**Plasma amino acids in middle-aged and older adults before placebo supplementation**

Blood plasma was collected from healthy men and women aged 45–79 with no clinical cardiovascular disease but with impaired endothelium-dependent dilation. These samples were drawn at baseline, before 12 weeks of inert placebo capsules, in a double-blind trial testing oral curcumin for vascular function. A targeted LC-MS/MS panel measured amino acids and related amines, including those tied to nitric oxide production.

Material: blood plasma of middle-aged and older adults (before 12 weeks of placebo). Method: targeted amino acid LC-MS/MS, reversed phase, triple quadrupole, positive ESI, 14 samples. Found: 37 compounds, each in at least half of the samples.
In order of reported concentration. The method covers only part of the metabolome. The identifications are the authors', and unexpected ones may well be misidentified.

| rank | name | found in |
| --- | --- | --- |
| 1 | Glutamine | 14/14 |
| 2 | Alanine | 14/14 |
| 3 | Glycine | 14/14 |
| 4 | Valine | 14/14 |
| 5 | Lysine | 14/14 |
| 6 | Proline | 14/14 |
| 7 | Leucine | 14/14 |
| 8 | Threonine | 14/14 |
| 9 | Serine | 14/14 |
| 10 | Cystine | 14/14 |
| 11 | Taurine | 14/14 |
| 12 | Arginine | 14/14 |
| 13 | Tyrosine | 14/14 |
| 14 | Isoleucine | 14/14 |
| 15 | Phenylalanine | 14/14 |
| 16 | Asparagine | 14/14 |
| 17 | Ornithine | 14/14 |
| 18 | Tryptophan | 14/14 |
| 19 | Citrulline | 14/14 |
| 20 | Glutamic acid | 14/14 |
| 21 | Histidine | 14/14 |
| 22 | Methionine | 14/14 |
| 23 | 2-Aminobutyric acid | 14/14 |
| 24 | 1-Methylhistidine | 12/14 |
| 25 | beta-Alanine | 14/14 |
| 26 | Sarcosine | 14/14 |
| 27 | Hydroxyproline | 14/14 |
| 28 | Ethanolamine | 14/14 |
| 29 | Aspartic acid | 14/14 |
| 30 | 3-Methylhistidine | 14/14 |
| 31 | 3-Aminoisobutyric acid | 14/14 |
| 32 | Phosphoethanolamine | 14/14 |
| 33 | allo-Isoleucine | 11/14 |
| 34 | 2-Aminoadipic acid | 14/14 |
| 35 | Cystathionine | 12/14 |
| 36 | Hydroxylysine | 12/14 |
| 37 | 4-Aminobutyric acid | 12/14 |

Glutamine, alanine and glycine lead the profile, followed by valine, lysine, proline and the branched-chain amino acid leucine, as is typical of human plasma. Arginine, the substrate of nitric oxide synthase, sits alongside its related metabolites ornithine and citrulline in the middle of the ranking. This is a targeted panel, so the ranking covers only the amino acids and amines it was designed to measure.